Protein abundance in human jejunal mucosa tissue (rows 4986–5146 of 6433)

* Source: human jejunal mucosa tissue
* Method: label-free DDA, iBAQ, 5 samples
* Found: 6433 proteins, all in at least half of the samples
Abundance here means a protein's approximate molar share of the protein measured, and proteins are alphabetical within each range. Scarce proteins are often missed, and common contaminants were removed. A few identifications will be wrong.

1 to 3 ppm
ABCC6 (ATP-binding cassette sub-family C member 6); ABCG5 (ATP-binding cassette sub-family G member 5); ACACA (Acetyl-CoA carboxylase 1); ACSL6 (Long-chain-fatty-acid--CoA ligase 6); AKR1C2 (Aldo-keto reductase family 1 member C2); ALDH4A1 (Delta-1-pyrroline-5-carboxylate dehydrogenase, mitochondrial); ALKBH5 (RNA demethylase ALKBH5); Ankrd28 (Serine/threonine-protein phosphatase 6 regulatory ankyrin repeat subunit A); APBB1IP (Amyloid beta A4 precursor protein-binding family B member 1-interacting protein); APP (Amyloid-beta precursor protein); AQR (RNA helicase aquarius); ATRN (Attractin); BECN1 (Beclin-1); CBFB (Core-binding factor subunit beta); CBL (E3 ubiquitin-protein ligase CBL); CCDC93 (Coiled-coil domain-containing protein 93); CD40 (Tumor necrosis factor receptor superfamily member 5); CDK4 (Cyclin-dependent kinase 4); CHGB (Secretogranin-1); CHUK (Inhibitor of nuclear factor kappa-B kinase subunit alpha); CLIC3 (Chloride intracellular channel protein 3); CLIP1 (CAP-Gly domain-containing linker protein 1); CLIP2 (CAP-Gly domain-containing linker protein 2); COMMD7 (COMM domain-containing protein 7); CRYBG2 (Beta/gamma crystallin domain-containing protein 2).
DDX56 (Probable ATP-dependent RNA helicase DDX56); DGKB (Diacylglycerol kinase beta); DHX29 (ATP-dependent RNA helicase DHX29); DNTTIP1 (Deoxynucleotidyltransferase terminal-interacting protein 1); DOCK2 (Dedicator of cytokinesis protein 2); DOLK (Dolichol kinase); DUS3L (tRNA-dihydrouridine(47) synthase [NAD(P)(+)]-like); ECHDC3 (Enoyl-CoA hydratase domain-containing protein 3, mitochondrial); EEF1A2 (Elongation factor 1-alpha 2); ELF3 (ETS-related transcription factor Elf-3); ELP4 (Elongator complex protein 4); EPB41L5 (Band 4.1-like protein 5); ERN2 (Serine/threonine-protein kinase/endoribonuclease IRE2); FAM120B (Constitutive coactivator of peroxisome proliferator-activated receptor gamma); FARP2 (FERM, ARHGEF and pleckstrin domain-containing protein 2); FAS (Tumor necrosis factor receptor superfamily member 6); FBXO4 (F-box only protein 4); FHIP2B (FHF complex subunit HOOK-interacting protein 2B); FLCN (Folliculin); FMNL1 (Formin-like protein 1); FRYL (Protein furry homolog-like); GATAD2B (Transcriptional repressor p66-beta); GDPD1 (Lysophospholipase D GDPD1); GEMIN4 (Gem-associated protein 4); GINS4 (DNA replication complex GINS protein SLD5).
GIT2 (ARF GTPase-activating protein GIT2); GOPC (Golgi-associated PDZ and coiled-coil motif-containing protein); GPCPD1 (Glycerophosphocholine phosphodiesterase GPCPD1); GRTP1 (Growth hormone-regulated TBC protein 1); HEATR5B (HEAT repeat-containing protein 5B); HMG20A (High mobility group protein 20A); IFIT2 (Interferon-induced protein with tetratricopeptide repeats 2); IFIT5 (Interferon-induced protein with tetratricopeptide repeats 5); ILKAP (Integrin-linked kinase-associated serine/threonine phosphatase 2C); INPP4A (Inositol polyphosphate-4-phosphatase type I A); Inpp5a (Inositol polyphosphate-5-phosphatase A); Ints14 (Integrator complex subunit 14); INTS9 (Integrator complex subunit 9); IRAK4 (Interleukin-1 receptor-associated kinase 4); ITGB5 (Integrin beta-5); KAT7 (Histone acetyltransferase KAT7); KAT8 (Histone acetyltransferase KAT8); KCNAB2 (Voltage-gated potassium channel subunit beta-2); KHNYN (Protein KHNYN); KIAA1217 (Sickle tail protein homolog); LEO1 (RNA polymerase-associated protein LEO1); LLGL1 (Lethal(2) giant larvae protein homolog 1); LRATD1 (Protein LRATD1); MACC1 (Metastasis-associated in colon cancer protein 1); MAD1L1 (Mitotic spindle assembly checkpoint protein MAD1).
MAN1B1 (Endoplasmic reticulum mannosyl-oligosaccharide 1,2-alpha-mannosidase); MANBAL (Protein MANBAL); MARCKSL1 (MARCKS-related protein); MAST3 (Microtubule-associated serine/threonine-protein kinase 3); MBD1 (Methyl-CpG-binding domain protein 1); MED23 (Mediator of RNA polymerase II transcription subunit 23); MFN1 (Mitofusin-1); MNDA (Myeloid cell nuclear differentiation antigen); MRGBP (MRG/MORF4L-binding protein); MSI1 (RNA-binding protein Musashi homolog 1); MTHFD2 (Bifunctional methylenetetrahydrofolate dehydrogenase/cyclohydrolase, mitochondrial); MYH10 (Myosin-10); Naa20 (N-alpha-acetyltransferase 20); NBEAL2 (Neurobeachin-like protein 2); NDUFAF6 (NADH dehydrogenase (ubiquinone) complex I, assembly factor 6); NOL9 (Polynucleotide 5'-hydroxyl-kinase NOL9); OS9 (Protein OS-9); OSBPL1A (Oxysterol-binding protein-related protein 1); OTUD7B (OTU domain-containing protein 7B); PAG1 (Phosphoprotein associated with glycosphingolipid-enriched microdomains 1); PANK2 (Pantothenate kinase 2, mitochondrial); PBRM1 (Protein polybromo-1); PDCD11 (Protein RRP5 homolog); PDS5A (Sister chromatid cohesion protein PDS5 homolog A); PHF23 (PHD finger protein 23).
PHIP (PH-interacting protein); PIAS1 (E3 SUMO-protein ligase PIAS1); PIK3CB (Phosphatidylinositol 4,5-bisphosphate 3-kinase catalytic subunit beta isoform); PIK3R1 (Phosphatidylinositol 3-kinase regulatory subunit alpha); POFUT2 (GDP-fucose protein O-fucosyltransferase 2); PPP3CB (Serine/threonine-protein phosphatase 2B catalytic subunit beta isoform); PROS1 (Vitamin K-dependent protein S); PRPF38B (Pre-mRNA-splicing factor 38B); PRRC2C (Protein PRRC2C); PSAT1 (Phosphoserine aminotransferase); QSOX2 (Sulfhydryl oxidase 2); RABGEF1 (Rab5 GDP/GTP exchange factor); RALGAPA2 (Ral GTPase-activating protein subunit alpha-2); RBCK1 (RanBP-type and C3HC4-type zinc finger-containing protein 1); RBPJ (Recombining binding protein suppressor of hairless); RNF20 (E3 ubiquitin-protein ligase BRE1A); RNMT (mRNA cap guanine-N(7) methyltransferase); RPL7L1 (Ribosomal protein uL30-like); RRM1 (Ribonucleoside-diphosphate reductase large subunit); SCAF8 (SR-related and CTD-associated factor 8); SIPA1L3 (Signal-induced proliferation-associated 1-like protein 3); SLC25A29 (Mitochondrial basic amino acids transporter); SLC25A34 (Solute carrier family 25 member 34); SLC35E2B (Solute carrier family 35 member E2B); SLC4A2 (Anion exchange protein 2).
SMAD1 (Mothers against decapentaplegic homolog 1); Smurf1 (E3 ubiquitin-protein ligase SMURF1); SORL1 (Sortilin-related receptor); SOS1 (Son of sevenless homolog 1); SP3 (Transcription factor Sp3); SPART (Spartin); STK10 (Serine/threonine-protein kinase 10); STX17 (Syntaxin-17); SUPT3H (Transcription initiation protein SPT3 homolog); TELO2 (Telomere length regulation protein TEL2 homolog); THOC1 (THO complex subunit 1); TJAP1 (Tight junction-associated protein 1); TMCC3 (Transmembrane and coiled-coil domain protein 3); TOE1 (Target of EGR1 protein 1); TPRKB (EKC/KEOPS complex subunit TPRKB); TRABD (TraB domain-containing protein); TRIM2 (Tripartite motif-containing protein 2); TRIM22 (E3 ubiquitin-protein ligase TRIM22); TRIM36 (E3 ubiquitin-protein ligase TRIM36); TRIOBP (TRIO and F-actin-binding protein); TRPT1 (tRNA 2'-phosphotransferase 1); TXNIP (Thioredoxin-interacting protein); UBR7 (Putative E3 ubiquitin-protein ligase UBR7); UPF3B (Regulator of nonsense transcripts 3B); UQCC5 (Ubiquinol-cytochrome c reductase complex assembly factor 5).
USP8 (Ubiquitin carboxyl-terminal hydrolase 8); UTP15 (U3 small nucleolar RNA-associated protein 15 homolog); UXT (Protein UXT); VAMP4 (Vesicle-associated membrane protein 4); VEZF1 (Vascular endothelial zinc finger 1); WNK1 (Serine/threonine-protein kinase WNK1); WRNIP1 (ATPase WRNIP1); ZDHHC5 (Palmitoyltransferase ZDHHC5); Zmat2 (Zinc finger matrin-type protein 2); ZNF512 (Zinc finger protein 512); ZNF598 (E3 ubiquitin-protein ligase ZNF598).